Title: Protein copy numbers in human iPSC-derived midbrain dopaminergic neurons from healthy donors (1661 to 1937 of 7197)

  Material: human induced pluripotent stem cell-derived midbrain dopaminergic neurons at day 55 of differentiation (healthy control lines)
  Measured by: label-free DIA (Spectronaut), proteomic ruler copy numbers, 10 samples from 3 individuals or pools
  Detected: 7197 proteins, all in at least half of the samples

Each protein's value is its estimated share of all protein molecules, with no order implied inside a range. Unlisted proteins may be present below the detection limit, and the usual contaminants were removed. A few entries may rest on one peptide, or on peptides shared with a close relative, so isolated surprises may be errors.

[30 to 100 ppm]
gene name	protein id	protein
ABTB2	Q8N961	Ankyrin repeat and BTB/POZ domain-containing protein 2
ACLY	P53396	ATP-citrate synthase
ACO1	P21399	Cytoplasmic aconitate hydratase
ACTN4	O43707	Alpha-actinin-4
ACTR10	Q9NZ32	Actin-related protein 10
ACTR3B	Q9P1U1	Actin-related protein 3B
ADD2	P35612	Beta-adducin
ADPRS	Q9NX46	ADP-ribosylhydrolase ARH3
ADSL	P30566	Adenylosuccinate lyase
ALAD	P13716	Delta-aminolevulinic acid dehydratase
ALDH4A1	P30038	Delta-1-pyrroline-5-carboxylate dehydrogenase, mitochondrial
ALKBH5	Q6P6C2	RNA demethylase ALKBH5
AMPD2	Q01433	AMP deaminase 2
ANP32E	Q9BTT0	Acidic leucine-rich nuclear phosphoprotein 32 family member E
APIP	Q96GX9	Methylthioribulose-1-phosphate dehydratase
ARSA	P15289	Arylsulfatase A
ATL1	Q8WXF7	Atlastin-1
ATP5PF	P18859	ATP synthase peripheral stalk subunit F6, mitochondrial
ATP6V0A1	Q93050	V-type proton ATPase 116 kDa subunit a 1
BCAT1	P54687	Branched-chain-amino-acid aminotransferase, cytosolic
BCL2L1	Q07817	Bcl-2-like protein 1
BCLAF1	Q9NYF8	Bcl-2-associated transcription factor 1
BET1	O15155	BET1 homolog
BIN1	O00499	Myc box-dependent-interacting protein 1
BLMH	Q13867	Bleomycin hydrolase
BNIP1	Q12981	Vesicle transport protein SEC20
BOLA3	Q53S33	BolA-like protein 3
C19orf12	Q9NSK7	Protein C19orf12
CAB39	Q9Y376	Calcium-binding protein 39
CADM1	Q9BY67	Cell adhesion molecule 1
CADM2	Q8N3J6	Cell adhesion molecule 2
CAMKV	Q8NCB2	CaM kinase-like vesicle-associated protein
CAPN1	P07384	Calpain-1 catalytic subunit
CAPRIN1	Q14444	Caprin-1
CBFB	Q13951	Core-binding factor subunit beta
CD151	P48509	CD151 antigen
CD276	Q5ZPR3	CD276 antigen
CD44	P16070	CD44 antigen
CD81	P60033	CD81 antigen
CELF2	O95319	CUGBP Elav-like family member 2
CERS1	P27544	Ceramide synthase 1
CHCHD6	Q9BRQ6	MICOS complex subunit MIC25
CHMP3	Q9Y3E7	Charged multivesicular body protein 3
CHMP6	Q96FZ7	Charged multivesicular body protein 6
COPA	P53621	Coatomer subunit alpha
COPB1	P53618	Coatomer subunit beta
COX7A2L	O14548	Cytochrome c oxidase subunit 7A2-like, mitochondrial
CRYZL1	O95825	Quinone oxidoreductase-like protein 1
CSDE1	O75534	Cold shock domain-containing protein E1
CSNK1A1	P48729	Casein kinase I isoform alpha
CSRP2	Q16527	Cysteine and glycine-rich protein 2
CST3	P01034	Cystatin-C
CTNNA1	P35221	Catenin alpha-1
CTPS2	Q9NRF8	CTP synthase 2
CTSC	P53634	Dipeptidyl peptidase 1
CYB5A	P00167	Cytochrome b5
CYFIP1	Q7L576	Cytoplasmic FMR1-interacting protein 1
CYP51A1	Q16850	Lanosterol 14-alpha demethylase
DCAF7	P61962	DDB1- and CUL4-associated factor 7
DCN	P07585	Decorin
DDA1	Q9BW61	DET1- and DDB1-associated protein 1
DDRGK1	Q96HY6	DDRGK domain-containing protein 1
DDX6	P26196	Probable ATP-dependent RNA helicase DDX6
DERL1	Q9BUN8	Derlin-1
DHX30	Q7L2E3	ATP-dependent RNA helicase DHX30
DIPK2A	Q8NDZ4	Divergent protein kinase domain 2A
DNAJB2	P25686	DnaJ homolog subfamily B member 2
DNAJC5	Q9H3Z4	DnaJ homolog subfamily C member 5
DPY30	Q9C005	Protein dpy-30 homolog
DYNC1H1	Q14204	Cytoplasmic dynein 1 heavy chain 1
DYNLT3	P51808	Dynein light chain Tctex-type 3
ECHDC1	Q9NTX5	Ethylmalonyl-CoA decarboxylase
EDIL3	O43854	EGF-like repeat and discoidin I-like domain-containing protein 3
EFHD2	Q96C19	EF-hand domain-containing protein D2
EIF1AY	O14602	Eukaryotic translation initiation factor 1A, Y-chromosomal
EIF3C	Q99613	Eukaryotic translation initiation factor 3 subunit C
EIF3I	Q13347	Eukaryotic translation initiation factor 3 subunit I
EIF3L	Q9Y262	Eukaryotic translation initiation factor 3 subunit L
EIF4B	P23588	Eukaryotic translation initiation factor 4B
ELMOD2	Q8IZ81	ELMO domain-containing protein 2
EMC4	Q5J8M3	ER membrane protein complex subunit 4
EMC7	Q9NPA0	Endoplasmic reticulum membrane protein complex subunit 7
EPM2AIP1	Q7L775	EPM2A-interacting protein 1
ERBB4	Q15303	Receptor tyrosine-protein kinase erbB-4
EXOSC6	Q5RKV6	Exosome complex component MTR3
FADS1	O60427	Acyl-CoA (8-3)-desaturase
FAM3C	Q92520	Protein FAM3C
FGFBP3	Q8TAT2	Fibroblast growth factor-binding protein 3
FKBP1B	P68106	Peptidyl-prolyl cis-trans isomerase FKBP1B
FLNA	P21333	Filamin-A
FLNB	O75369	Filamin-B
FLOT1	O75955	Flotillin-1
FLOT2	Q14254	Flotillin-2
FSD1	Q9BTV5	Fibronectin type III and SPRY domain-containing protein 1
FSTL5	Q8N475	Follistatin-related protein 5
FUBP3	Q96I24	Far upstream element-binding protein 3
GAA	P10253	Lysosomal alpha-glucosidase
GALE	Q14376	UDP-glucose 4-epimerase
GAMT	Q14353	Guanidinoacetate N-methyltransferase
GFPT1	Q06210	Glutamine--fructose-6-phosphate aminotransferase [isomerizing] 1
GLG1	Q92896	Golgi apparatus protein 1
GMPS	P49915	GMP synthase [glutamine-hydrolyzing]
GNA13	Q14344	Guanine nucleotide-binding protein subunit alpha-13
GNAZ	P19086	Guanine nucleotide-binding protein G(z) subunit alpha
GPX4	P36969	Phospholipid hydroperoxide glutathione peroxidase GPX4
GPX7	Q96SL4	Glutathione peroxidase 7
GPX8	Q8TED1	Probable glutathione peroxidase 8
GRPEL1	Q9HAV7	GrpE protein homolog 1, mitochondrial
GSK3A	P49840	Glycogen synthase kinase-3 alpha
GSTK1	Q9Y2Q3	Glutathione S-transferase kappa 1
HEXA	P06865	Beta-hexosaminidase subunit alpha
HIKESHI	Q53FT3	Protein Hikeshi
HSPA13	P48723	Heat shock 70 kDa protein 13
HSPA2	P54652	Heat shock-related 70 kDa protein 2
HSPBP1	Q9NZL4	Hsp70-binding protein 1
HTRA2	O43464	Serine protease HTRA2, mitochondrial
IGLON5	A6NGN9	IgLON family member 5
IK	Q13123	Protein Red
ISLR2	Q6UXK2	Immunoglobulin superfamily containing leucine-rich repeat protein 2
ISOC2	Q96AB3	Isochorismatase domain-containing protein 2
ITGB1	P05556	Integrin beta-1
KARS1	Q15046	Lysine--tRNA ligase
KIF2A	O00139	Kinesin-like protein KIF2A
L1CAM	P32004	Neural cell adhesion molecule L1
LARS1	Q9P2J5	Leucine--tRNA ligase, cytoplasmic
LCMT1	Q9UIC8	Leucine carboxyl methyltransferase 1
LDB1	Q86U70	LIM domain-binding protein 1
LETM1	O95202	Mitochondrial proton/calcium exchanger protein
LIMD2	Q9BT23	LIM domain-containing protein 2
LRPPRC	P42704	Leucine-rich PPR motif-containing protein, mitochondrial
LRRC20	Q8TCA0	Leucine-rich repeat-containing protein 20
LRRC40	Q9H9A6	Leucine-rich repeat-containing protein 40
LYRM7	Q5U5X0	Complex III assembly factor LYRM7
M6PR	P20645	Cation-dependent mannose-6-phosphate receptor
MAGED2	Q9UNF1	Melanoma-associated antigen D2
MAGT1	Q9H0U3	Dolichyl-diphosphooligosaccharide--protein glycosyltransferase subunit MAGT1
MAL2	Q969L2	Protein MAL2
MAN2C1	Q9NTJ4	Alpha-mannosidase 2C1
MARK3	P27448	MAP/microtubule affinity-regulating kinase 3
MARS1	P56192	Methionine--tRNA ligase, cytoplasmic
MBLAC2	Q68D91	Acyl-coenzyme A thioesterase MBLAC2
METTL26	Q96S19	Methyltransferase-like 26
MMAB	Q96EY8	Corrinoid adenosyltransferase MMAB
MOB2	Q70IA6	MOB kinase activator 2
MPP2	Q14168	MAGUK p55 subfamily member 2
MPZL1	O95297	Myelin protein zero-like protein 1
MRPL11	Q9Y3B7	Large ribosomal subunit protein uL11m
MRPL23	Q16540	Large ribosomal subunit protein uL23m
MRPL49	Q13405	Large ribosomal subunit protein mL49
MRPL58	Q14197	Large ribosomal subunit protein mL62
MRPS12	O15235	Small ribosomal subunit protein uS12m
MRPS23	Q9Y3D9	Small ribosomal subunit protein mS23
MSI2	Q96DH6	RNA-binding protein Musashi homolog 2
MSMO1	Q15800	Methylsterol monooxygenase 1
MT-ND1	P03886	NADH-ubiquinone oxidoreductase chain 1
MTDH	Q86UE4	Protein LYRIC
MTHFD1	P11586	C-1-tetrahydrofolate synthase, cytoplasmic
MTHFD1L	Q6UB35	Monofunctional C1-tetrahydrofolate synthase, mitochondrial
MVK	Q03426	Mevalonate kinase
NAA15	Q9BXJ9	N-alpha-acetyltransferase 15, NatA auxiliary subunit
NAE1	Q13564	NEDD8-activating enzyme E1 regulatory subunit
NAPB	Q9H115	Beta-soluble NSF attachment protein
NDRG1	Q92597	Protein NDRG1
NDUFAF2	Q8N183	NADH dehydrogenase [ubiquinone] 1 alpha subcomplex assembly factor 2
NDUFS4	O43181	NADH dehydrogenase [ubiquinone] iron-sulfur protein 4, mitochondrial
NDUFV2	P19404	NADH dehydrogenase [ubiquinone] flavoprotein 2, mitochondrial
NECAB2	Q7Z6G3	N-terminal EF-hand calcium-binding protein 2
NIPSNAP3A	Q9UFN0	Protein NipSnap homolog 3A
NLN	Q9BYT8	Neurolysin, mitochondrial
NMT1	P30419	Glycylpeptide N-tetradecanoyltransferase 1
NNT	Q13423	NAD(P) transhydrogenase, mitochondrial
NPLOC4	Q8TAT6	Nuclear protein localization protein 4 homolog
NUCB1	Q02818	Nucleobindin-1
OCIAD1	Q9NX40	OCIA domain-containing protein 1
OTP	Q5XKR4	Homeobox protein orthopedia
PACSIN2	Q9UNF0	Protein kinase C and casein kinase substrate in neurons protein 2
PBXIP1	Q96AQ6	Pre-B-cell leukemia transcription factor-interacting protein 1
PDIA6	Q15084	Protein disulfide-isomerase A6
PDK1	Q15118	[Pyruvate dehydrogenase (acetyl-transferring)] kinase isozyme 1, mitochondrial
PEPD	P12955	Xaa-Pro dipeptidase
PFDN4	Q9NQP4	Prefoldin subunit 4
PFDN5	Q99471	Prefoldin subunit 5
PGM2	Q96G03	Phosphopentomutase
PGM3	O95394	Phosphoacetylglucosamine mutase
PITPNC1	Q9UKF7	Cytoplasmic phosphatidylinositol transfer protein 1
POLR2G	P62487	DNA-directed RNA polymerase II subunit RPB7
PPM1A	P35813	Protein phosphatase 1A
PPP1CC	P36873	Serine/threonine-protein phosphatase PP1-gamma catalytic subunit
PPP2R5D	Q14738	Serine/threonine-protein phosphatase 2A 56 kDa regulatory subunit delta isoform
PPP6C	O00743	Serine/threonine-protein phosphatase 6 catalytic subunit
PREB	Q9HCU5	Guanine nucleotide-exchange factor SEC12
PRKAG1	P54619	5'-AMP-activated protein kinase subunit gamma-1
PRKAR1A	P10644	cAMP-dependent protein kinase type I-alpha regulatory subunit
PRMT5	O14744	Protein arginine N-methyltransferase 5
PRRT2	Q7Z6L0	Proline-rich transmembrane protein 2
PRXL2B	Q8TBF2	Prostamide/prostaglandin F synthase
PTPN1	P18031	Tyrosine-protein phosphatase non-receptor type 1
PYM1	Q9BRP8	Partner of Y14 and mago
RAB22A	Q9UL26	Ras-related protein Rab-22A
RAB24	Q969Q5	Ras-related protein Rab-24
RAB39B	Q96DA2	Ras-related protein Rab-39B
RAB4B	P61018	Ras-related protein Rab-4B
RAE1	P78406	mRNA export factor RAE1
RAMAC	Q9BTL3	RNA guanine-N7 methyltransferase activating subunit
RANGAP1	P46060	Ran GTPase-activating protein 1
RAP1GDS1	P52306	Rap1 GTPase-GDP dissociation stimulator 1
RBM12	Q9NTZ6	RNA-binding protein 12
RDH11	Q8TC12	Retinol dehydrogenase 11
RIC8A	Q9NPQ8	Chaperone Ric-8A
RNF126	Q9BV68	E3 ubiquitin-protein ligase RNF126
RNPEP	Q9H4A4	Aminopeptidase B
RRAS2	P62070	Ras-related protein R-Ras2
RSL1D1	O76021	Ribosomal L1 domain-containing protein 1
RUSF1	Q96GQ5	RUS family member 1
SAFB2	Q14151	Scaffold attachment factor B2
SCD	O00767	Stearoyl-CoA desaturase
SEC31A	O94979	Protein transport protein Sec31A
SEPTIN6	Q14141	Septin-6
SF1	Q15637	Splicing factor 1
SF3A1	Q15459	Splicing factor 3A subunit 1
SF3A2	Q15428	Splicing factor 3A subunit 2
SF3B3	Q15393	Splicing factor 3B subunit 3
SF3B4	Q15427	Splicing factor 3B subunit 4
SGSH	P51688	N-sulphoglucosamine sulphohydrolase
SH3GLB2	Q9NR46	Endophilin-B2
SHTN1	A0MZ66	Shootin-1
SLC16A3	O15427	Monocarboxylate transporter 4
SLC25A10	Q9UBX3	Mitochondrial dicarboxylate carrier
SMNDC1	O75940	Survival of motor neuron-related-splicing factor 30
SNAP29	O95721	Synaptosomal-associated protein 29
SNW1	Q13573	SNW domain-containing protein 1
SNX1	Q13596	Sorting nexin-1
SPON1	Q9HCB6	Spondin-1
SPTAN1	Q13813	Spectrin alpha chain, non-erythrocytic 1
SPTBN1	Q01082	Spectrin beta chain, non-erythrocytic 1
STUB1	Q9UNE7	E3 ubiquitin-protein ligase CHIP
SULF1	Q8IWU6	Extracellular sulfatase Sulf-1
TARS1	P26639	Threonine--tRNA ligase 1, cytoplasmic
TBCC	Q15814	Tubulin-specific chaperone C
TCEA2	Q15560	Transcription elongation factor A protein 2
TCEAL2	Q9H3H9	Transcription elongation factor A protein-like 2
TCEAL3	Q969E4	Transcription elongation factor A protein-like 3
TCEAL4	Q96EI5	Transcription elongation factor A protein-like 4
TFRC	P02786	Transferrin receptor protein 1
THRAP3	Q9Y2W1	Thyroid hormone receptor-associated protein 3
TIGAR	Q9NQ88	Fructose-2,6-bisphosphatase TIGAR
TIMM8B	Q9Y5J9	Mitochondrial import inner membrane translocase subunit Tim8 B
TM9SF4	Q92544	Transmembrane 9 superfamily member 4
TMED1	Q13445	Transmembrane emp24 domain-containing protein 1
TMED8	Q6PL24	Protein TMED8
TMEM126A	Q9H061	Transmembrane protein 126A
TMEM160	Q9NX00	Transmembrane protein 160
TMEM231	Q9H6L2	Transmembrane protein 231
TMEM30A	Q9NV96	Cell cycle control protein 50A
TMOD1	P28289	Tropomodulin-1
TNPO1	Q92973	Transportin-1
TNPO2	O14787	Transportin-2
TOP2B	Q02880	DNA topoisomerase 2-beta
TRAPPC5	Q8IUR0	Trafficking protein particle complex subunit 5
TRAPPC6B	Q86SZ2	Trafficking protein particle complex subunit 6B
TRIR	Q9BQ61	Telomerase RNA component interacting RNase
TRMT10C	Q7L0Y3	tRNA methyltransferase 10 homolog C
TSFM	P43897	Elongation factor Ts, mitochondrial
TSG101	Q99816	Tumor susceptibility gene 101 protein
TSNAX	Q99598	Translin-associated protein X
TTC9C	Q8N5M4	Tetratricopeptide repeat protein 9C
UBA3	Q8TBC4	NEDD8-activating enzyme E1 catalytic subunit
UBQLN1	Q9UMX0	Ubiquilin-1
UBTD2	Q8WUN7	Ubiquitin domain-containing protein 2
UQCC2	Q9BRT2	Ubiquinol-cytochrome c reductase complex assembly factor 2
USP11	P51784	Ubiquitin carboxyl-terminal hydrolase 11
WDR18	Q9BV38	WD repeat-containing protein 18
WDR37	Q9Y2I8	WD repeat-containing protein 37
XPO1	O14980	Exportin-1
YIPF4	Q9BSR8	Protein YIPF4
ZFPL1	O95159	Zinc finger protein-like 1
ZYX	Q15942	Zyxin